**Protein content of human PSN1 pancreatic cancer cells after 96 hours in DMSO vehicle (rows 1–296 of 8901)**

PSN1 is a human pancreatic adenocarcinoma cell line. These cells received only DMSO vehicle for 96 hours. They served as the control arm of an experiment testing the PRMT5 inhibitor JNJ-64619178 combined with indisulam, a drug that directs the splicing factor RBM39 for degradation. Whole cell pellets were lysed and digested for label-free proteomics.

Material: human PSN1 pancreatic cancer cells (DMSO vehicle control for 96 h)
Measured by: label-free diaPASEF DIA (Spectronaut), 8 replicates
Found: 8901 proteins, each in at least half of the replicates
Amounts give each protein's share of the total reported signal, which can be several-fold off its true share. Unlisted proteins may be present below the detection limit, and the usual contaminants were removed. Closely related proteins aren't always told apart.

ACTB, Actin, cytoplasmic 1; 0.75%
ENO1, Alpha-enolase; 0.55%
EEF1A1, Elongation factor 1-alpha 1; 0.51%
VIM, Vimentin; 0.49%
H4C1, Histone H4; 0.48%
HSPA8, Heat shock cognate 71 kDa protein; 0.47%
ANXA2, Annexin A2; 0.43%
KRT8, Keratin, type II cytoskeletal 8; 0.43%
TUBA1B, Tubulin alpha-1B chain; 0.43%
KRT18, Keratin, type I cytoskeletal 18; 0.42%
GAPDH, Glyceraldehyde-3-phosphate dehydrogenase; 0.42%
HSPA5, Endoplasmic reticulum chaperone BiP; 0.42%
HSPD1, 60 kDa heat shock protein, mitochondrial; 0.4%
KRT7, Keratin, type II cytoskeletal 7; 0.39%
PDIA3, Protein disulfide-isomerase A3; 0.38%
PKM, Pyruvate kinase PKM; 0.36%
EEF2, Elongation factor 2; 0.35%
HSP90AA1, Heat shock protein HSP 90-alpha; 0.35%
H1-4, Histone H1.4; 0.34%
RPS27A, Ubiquitin-ribosomal protein eS31 fusion protein; 0.33%
PGK1, Phosphoglycerate kinase 1; 0.33%
TPI1, Triosephosphate isomerase; 0.32%
HSP90AB1, Heat shock protein HSP 90-beta; 0.32%
HNRNPK, Heterogeneous nuclear ribonucleoprotein K; 0.32%
TUBB4B, Tubulin beta-4B chain; 0.32%
FLNA, Filamin-A; 0.32%
HNRNPA2B1, Heterogeneous nuclear ribonucleoproteins A2/B1; 0.3%
LDHA, L-lactate dehydrogenase A chain; 0.3%
NPM1, Nucleophosmin; 0.3%
LMNA, Prelamin-A/C; 0.29%
YWHAZ, 14-3-3 protein zeta/delta; 0.26%
H2AC4/H2AC25, Histone H2A type 1-B/E; 0.26%
PFN1, Profilin-1; 0.26%
H3C1, Histone H3.1; 0.26%
HSPA9, Stress-70 protein, mitochondrial; 0.25%
NCL, Nucleolin; 0.25%
ACTN1, Alpha-actinin-1; 0.25%
ATP5F1B, ATP synthase F(1) complex subunit beta, mitochondrial; 0.25%
NME2, Nucleoside diphosphate kinase B; 0.24%
RPS18, Small ribosomal subunit protein uS13; 0.24%
ATP5F1A, ATP synthase F(1) complex subunit alpha, mitochondrial; 0.24%
TUBB, Tubulin beta chain; 0.24%
TUBA3C/TUBA3D, Tubulin alpha-3C chain; 0.23%
TGM2, Protein-glutamine gamma-glutamyltransferase 2; 0.23%
DDX5, Probable ATP-dependent RNA helicase DDX5; 0.23%
CAP1, Adenylyl cyclase-associated protein 1; 0.22%
TKT, Transketolase; 0.22%
HNRNPH1, Heterogeneous nuclear ribonucleoprotein H; 0.22%
UBA1, Ubiquitin-like modifier-activating enzyme 1; 0.22%
ALDOA, Fructose-bisphosphate aldolase A; 0.22%
KRT19, Keratin, type I cytoskeletal 19; 0.22%
RTN4, Reticulon-4; 0.22%
EEF1G, Elongation factor 1-gamma; 0.21%
PRDX1, Peroxiredoxin-1; 0.21%
RPLP0, Large ribosomal subunit protein uL10; 0.2%
MYH9, Myosin-9; 0.2%
FLNB, Filamin-B; 0.2%
H2BC12, Histone H2B type 1-K; 0.19%
HNRNPA1, Heterogeneous nuclear ribonucleoprotein A1; 0.19%
ANXA1, Annexin A1; 0.19%
H2BC21, Histone H2B type 2-E; 0.19%
GPI, Glucose-6-phosphate isomerase; 0.19%
EIF4A1, Eukaryotic initiation factor 4A-I; 0.18%
HNRNPC, Heterogeneous nuclear ribonucleoproteins C1/C2; 0.18%
HNRNPU, Heterogeneous nuclear ribonucleoprotein U; 0.18%
RACK1, Small ribosomal subunit protein RACK1; 0.18%
ACTBL2, Beta-actin-like protein 2; 0.18%
MDH2, Malate dehydrogenase, mitochondrial; 0.18%
PPIB, Peptidyl-prolyl cis-trans isomerase B; 0.18%
MDH1, Malate dehydrogenase, cytoplasmic; 0.18%
HSP90B1, Endoplasmin; 0.17%
RPS3, Small ribosomal subunit protein uS3; 0.17%
HSPA1A/HSPA1B, Heat shock 70 kDa protein 1A; 0.17%
CLTC, Clathrin heavy chain 1; 0.17%
PLEC, Plectin; 0.17%
RUVBL1, RuvB-like 1; 0.17%
RDX, Radixin; 0.17%
PTMA, Prothymosin alpha; 0.16%
CALR, Calreticulin; 0.16%
PPIA, Peptidyl-prolyl cis-trans isomerase A; 0.16%
SLC25A3, Solute carrier family 25 member 3; 0.16%
RPS9, Small ribosomal subunit protein uS4; 0.16%
CFL1, Cofilin-1; 0.16%
CLIC1, Chloride intracellular channel protein 1; 0.16%
RPL18, Large ribosomal subunit protein eL18; 0.16%
RAN, GTP-binding nuclear protein Ran; 0.16%
SNRPD3, Small nuclear ribonucleoprotein Sm D3; 0.16%
LRPPRC, Leucine-rich PPR motif-containing protein, mitochondrial; 0.15%
PHB2, Prohibitin-2; 0.15%
RBMX, RNA-binding motif protein, X chromosome; 0.15%
TRAP1, Heat shock protein 75 kDa, mitochondrial; 0.15%
ANXA5, Annexin A5; 0.15%
RPL28, Large ribosomal subunit protein eL28; 0.15%
FASN, Fatty acid synthase; 0.15%
RPL4, Large ribosomal subunit protein uL4; 0.15%
VCL, Vinculin; 0.15%
RPS8, Small ribosomal subunit protein eS8; 0.15%
ATP1A1, Sodium/potassium-transporting ATPase subunit alpha-1; 0.14%
CCT8, T-complex protein 1 subunit theta; 0.14%
S100A4, Protein S100-A4; 0.14%
DDX39B, Spliceosome RNA helicase DDX39B; 0.14%
HSPE1, 10 kDa heat shock protein, mitochondrial; 0.14%
SFPQ, Splicing factor proline and glutamine rich; 0.14%
CANX, Calnexin; 0.14%
HNRNPM, Heterogeneous nuclear ribonucleoprotein M; 0.14%
PYGB, Glycogen phosphorylase, brain form; 0.14%
PCLO, Protein piccolo; 0.13%
PHGDH, D-3-phosphoglycerate dehydrogenase; 0.13%
TPM3, Tropomyosin alpha-3 chain; 0.13%
VDAC1, Non-selective voltage-gated ion channel VDAC1; 0.13%
KPNB1, Importin subunit beta-1; 0.13%
RSL1D1, Ribosomal L1 domain-containing protein 1; 0.13%
ACTN4, Alpha-actinin-4; 0.13%
TCP1, T-complex protein 1 subunit alpha; 0.13%
PCBP2, Poly(rC)-binding protein 2; 0.13%
RPS14, Small ribosomal subunit protein uS11; 0.13%
S100A6, Protein S100-A6; 0.13%
YARS1, Tyrosine--tRNA ligase, cytoplasmic; 0.13%
PABPC1, Polyadenylate-binding protein 1; 0.12%
SHMT2, Serine hydroxymethyltransferase, mitochondrial; 0.12%
DHX9, ATP-dependent RNA helicase A; 0.12%
RUVBL2, RuvB-like 2; 0.12%
RPL18A, Large ribosomal subunit protein eL20; 0.12%
EEF1D, Elongation factor 1-delta; 0.12%
H1-5, Histone H1.5; 0.12%
CCT4, T-complex protein 1 subunit delta; 0.12%
TAGLN2, Transgelin-2; 0.12%
DDX21, Nucleolar RNA helicase 2; 0.12%
RPS7, Small ribosomal subunit protein eS7; 0.12%
RPS2, Small ribosomal subunit protein uS5; 0.12%
PRDX4, Peroxiredoxin-4; 0.12%
VCP, Transitional endoplasmic reticulum ATPase; 0.12%
YWHAQ, 14-3-3 protein theta; 0.12%
RPL12, Large ribosomal subunit protein uL11; 0.12%
P4HB, Protein disulfide-isomerase; 0.12%
RPS5, Small ribosomal subunit protein uS7; 0.12%
PHB1, Prohibitin 1; 0.12%
RPL8, Large ribosomal subunit protein uL2; 0.12%
RPL6, Large ribosomal subunit protein eL6; 0.12%
VDAC2, Non-selective voltage-gated ion channel VDAC2; 0.12%
SPTAN1, Spectrin alpha chain, non-erythrocytic 1; 0.11%
SLC25A4, ADP/ATP translocase 1; 0.11%
RPS3A, Small ribosomal subunit protein eS1; 0.11%
SLC1A5, Neutral amino acid transporter B(0); 0.11%
ANP32A, Acidic leucine-rich nuclear phosphoprotein 32 family member A; 0.11%
RPSA, Small ribosomal subunit protein uS2; 0.11%
SRSF1, Serine/arginine-rich splicing factor 1; 0.11%
ACTG1, Actin gamma 1; 0.11%
RPN1, Dolichyl-diphosphooligosaccharide--protein glycosyltransferase subunit 1; 0.11%
IARS1, Isoleucine--tRNA ligase, cytoplasmic; 0.11%
CCT6A, T-complex protein 1 subunit zeta; 0.11%
PDIA6, Protein disulfide-isomerase A6; 0.11%
HNRNPD, Heterogeneous nuclear ribonucleoprotein D0; 0.11%
PRDX3, Thioredoxin-dependent peroxide reductase, mitochondrial; 0.11%
TUFM, Elongation factor Tu, mitochondrial; 0.11%
SLC3A2, Amino acid transporter heavy chain SLC3A2; 0.11%
RPL27A, Large ribosomal subunit protein uL15; 0.11%
XRCC5, X-ray repair cross-complementing protein 5; 0.11%
PRDX2, Peroxiredoxin-2; 0.1%
TARS1, Threonine--tRNA ligase 1, cytoplasmic; 0.1%
SND1, Staphylococcal nuclease domain-containing protein 1; 0.1%
DDX3X, ATP-dependent RNA helicase DDX3X; 0.1%
RPL7A, Large ribosomal subunit protein eL8; 0.1%
RPS4X, Small ribosomal subunit protein eS4, X isoform; 0.1%
PCBP1, Poly(rC)-binding protein 1; 0.1%
PARP1, Poly [ADP-ribose] polymerase 1; 0.1%
RPL3, Large ribosomal subunit protein uL3; 0.1%
RPL11, Large ribosomal subunit protein uL5; 0.1%
RPL7, Large ribosomal subunit protein uL30; 0.1%
ATIC, Bifunctional purine biosynthesis protein ATIC; 0.1%
CCT3, T-complex protein 1 subunit gamma; 0.1%
ARF1, ADP-ribosylation factor 1; 0.099%
EZR, Ezrin; 0.099%
HADHA, Trifunctional enzyme subunit alpha, mitochondrial; 0.098%
HMGB1, High mobility group protein B1; 0.098%
AHCY, Adenosylhomocysteinase; 0.098%
SRSF3, Serine/arginine-rich splicing factor 3; 0.098%
PRMT1, Protein arginine N-methyltransferase 1; 0.097%
PTBP1, Polypyrimidine tract-binding protein 1; 0.097%
RPL13, Large ribosomal subunit protein eL13; 0.097%
HNRNPR, Heterogeneous nuclear ribonucleoprotein R; 0.097%
RPL30, Large ribosomal subunit protein eL30; 0.096%
ATP2A2, Sarcoplasmic/endoplasmic reticulum calcium ATPase 2; 0.096%
MIF, Macrophage migration inhibitory factor; 0.096%
001; 0.096%
HNRNPL, Heterogeneous nuclear ribonucleoprotein L; 0.095%
RPL31, Large ribosomal subunit protein eL31; 0.094%
GART, Trifunctional purine biosynthetic protein adenosine-3; 0.094%
PSME2, Proteasome activator complex subunit 2; 0.094%
PA2G4, Proliferation-associated protein 2G4; 0.094%
SLC25A5, ADP/ATP translocase 2; 0.093%
SSB, Lupus La protein; 0.092%
RPS28, Small ribosomal subunit protein eS28; 0.092%
AHNAK, Neuroblast differentiation-associated protein AHNAK; 0.092%
DDOST, Dolichyl-diphosphooligosaccharide--protein glycosyltransferase 48 kDa subunit; 0.091%
WDR1, WD repeat-containing protein 1; 0.091%
RPS13, Small ribosomal subunit protein uS15; 0.091%
NOP2, 28S rRNA (cytosine(4447)-C(5))-methyltransferase; 0.091%
GSTO1, Glutathione S-transferase omega-1; 0.09%
PRKDC, DNA-dependent protein kinase catalytic subunit; 0.09%
TOP1, DNA topoisomerase 1; 0.09%
ACLY, ATP-citrate synthase; 0.09%
RPL23A, Large ribosomal subunit protein uL23; 0.089%
TALDO1, Transaldolase; 0.089%
PGAM1, Phosphoglycerate mutase 1; 0.089%
FSCN1, Fascin; 0.089%
RPL35, Large ribosomal subunit protein uL29; 0.088%
RPS11, Small ribosomal subunit protein uS17; 0.087%
TMSB4X, Thymosin beta-4; 0.087%
CAD, Multifunctional protein CAD; 0.087%
EIF2S3, Eukaryotic translation initiation factor 2 subunit 3; 0.087%
CAND1, Cullin-associated NEDD8-dissociated protein 1; 0.086%
PSME1, Proteasome activator complex subunit 1; 0.086%
UGDH, UDP-glucose 6-dehydrogenase; 0.086%
SPTBN1, Spectrin beta chain, non-erythrocytic 1; 0.086%
CCT7, T-complex protein 1 subunit eta; 0.085%
TXN, Thioredoxin; 0.085%
RPLP1, Large ribosomal subunit protein P1; 0.085%
MACROH2A1, Core histone macro-H2A.1; 0.084%
RPS16, Small ribosomal subunit protein uS9; 0.084%
RPL5, Large ribosomal subunit protein uL18; 0.084%
G6PD, Glucose-6-phosphate 1-dehydrogenase; 0.084%
GLUD1, Glutamate dehydrogenase 1, mitochondrial; 0.084%
RPL36, Large ribosomal subunit protein eL36; 0.083%
TPM1, Tropomyosin alpha-1 chain; 0.083%
BSG, Basigin; 0.083%
YWHAE, 14-3-3 protein epsilon; 0.082%
HSPA4, Heat shock 70 kDa protein 4; 0.082%
ILF2, Interleukin enhancer-binding factor 2; 0.082%
HNRNPAB, Heterogeneous nuclear ribonucleoprotein A/B; 0.082%
POTEE, POTE ankyrin domain family member E; 0.081%
ILF3, Interleukin enhancer-binding factor 3; 0.081%
EIF3CL/EIF3C, Eukaryotic translation initiation factor 3 subunit C-like protein; 0.081%
PDIA4, Protein disulfide-isomerase A4; 0.081%
CCT2, T-complex protein 1 subunit beta; 0.081%
TOMM22, Mitochondrial import receptor subunit TOM22 homolog; 0.081%
S100A11, Protein S100-A11; 0.081%
RPL22, Large ribosomal subunit protein eL22; 0.08%
ATP5MG, ATP synthase F(0) complex subunit g, mitochondrial; 0.08%
PFKP, ATP-dependent 6-phosphofructokinase, platelet type; 0.08%
RARS1, Arginine--tRNA ligase, cytoplasmic; 0.08%
NPM3, Nucleoplasmin-3; 0.08%
CCT5, T-complex protein 1 subunit epsilon; 0.08%
GARS1, Glycine--tRNA ligase; 0.08%
LRRC59, Leucine-rich repeat-containing protein 59; 0.079%
FKBP4, Peptidyl-prolyl cis-trans isomerase FKBP4; 0.079%
AARS1, Alanine--tRNA ligase, cytoplasmic; 0.079%
SUPT16H, FACT complex subunit SPT16; 0.079%
APEX1, DNA repair nuclease/redox regulator APEX1; 0.079%
EPRS1, Bifunctional glutamate/proline--tRNA ligase; 0.079%
ANXA6, Annexin A6; 0.078%
GDI2, Rab GDP dissociation inhibitor beta; 0.078%
GOT2, Aspartate aminotransferase, mitochondrial; 0.078%
MTHFD1, C-1-tetrahydrofolate synthase, cytoplasmic; 0.078%
CALM1/CALM2/CALM3, Calmodulin-1; 0.078%
MATR3, Matrin 3; 0.078%
XRCC6, X-ray repair cross-complementing protein 6; 0.077%
STIP1, Stress-induced-phosphoprotein 1; 0.077%
DPYSL2, Dihydropyrimidinase like 2; 0.077%
RPL15, Large ribosomal subunit protein eL15; 0.076%
TNPO1, Transportin-1; 0.076%
IMPDH, Inosine-5'-monophosphate dehydrogenase; 0.076%
NOLC1, Nucleolar and coiled-body phosphoprotein 1; 0.076%
COPB2, Coatomer subunit beta'; 0.076%
RPL17, Large ribosomal subunit protein uL22; 0.075%
RPL26, Large ribosomal subunit protein uL24; 0.075%
DDX17, Probable ATP-dependent RNA helicase DDX17; 0.075%
AK2, Adenylate kinase 2, mitochondrial; 0.075%
PSMC6, 26S proteasome regulatory subunit 10B; 0.075%
RAB7A, Ras-related protein Rab-7a; 0.075%
WARS1, Tryptophan--tRNA ligase, cytoplasmic; 0.075%
RPL13A, Large ribosomal subunit protein uL13; 0.074%
GANAB, Neutral alpha-glucosidase AB; 0.074%
NAMPT, Nicotinamide phosphoribosyltransferase; 0.074%
FBL, rRNA 2'-O-methyltransferase fibrillarin; 0.074%
LARS1, Leucine--tRNA ligase, cytoplasmic; 0.074%
MARS1, Methionine--tRNA ligase, cytoplasmic; 0.073%
RPL19, Large ribosomal subunit protein eL19; 0.073%
HNRNPA3, Heterogeneous nuclear ribonucleoprotein A3; 0.073%
HSD17B10, 3-hydroxyacyl-CoA dehydrogenase type-2; 0.073%
CS, Citrate synthase, mitochondrial; 0.073%
PLP2, Proteolipid protein 2; 0.073%
YWHAB, 14-3-3 protein beta/alpha; 0.072%
CKAP4, Cytoskeleton-associated protein 4; 0.072%
ACAT1, Acetyl-CoA acetyltransferase, mitochondrial; 0.072%
ITGA2, Integrin alpha-2; 0.071%
PSMD3, 26S proteasome non-ATPase regulatory subunit 3; 0.07%
PNP, Purine nucleoside phosphorylase; 0.07%
MYBBP1A, Myb-binding protein 1A; 0.07%
TRIM28, Transcription intermediary factor 1-beta; 0.07%
DYNC1H1, Cytoplasmic dynein 1 heavy chain 1; 0.07%
TFRC, Transferrin receptor protein 1; 0.07%
SYNCRIP, Heterogeneous nuclear ribonucleoprotein Q; 0.07%
SNRNP70, U1 small nuclear ribonucleoprotein 70 kDa; 0.07%
ACSL3, Fatty acid CoA ligase Acsl3; 0.07%
H2AC20, Histone H2A type 2-C; 0.069%

The most abundant proteins are those typical of proliferating cultured cells: actin, tubulins, glycolytic enzymes (ENO1, GAPDH, PKM, PGK1, TPI1, LDHA), chaperones (HSPA8, HSPA5, HSP90) and histones. The simple-epithelial keratins KRT7, KRT8 and KRT18 rank high alongside vimentin. This fits a carcinoma line with partly mesenchymal features.